LOC100807276, Phosphoribosyl-AMP cyclohydrolase, Glycine max

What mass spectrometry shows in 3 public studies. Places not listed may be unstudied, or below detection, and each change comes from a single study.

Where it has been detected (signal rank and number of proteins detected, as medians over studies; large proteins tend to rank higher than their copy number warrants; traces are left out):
- leaf [#2200 of 7200 (1 study)]
- seed [#1700 of 3500 (1 study)]
- root [#2500 of 5500 (1 study)]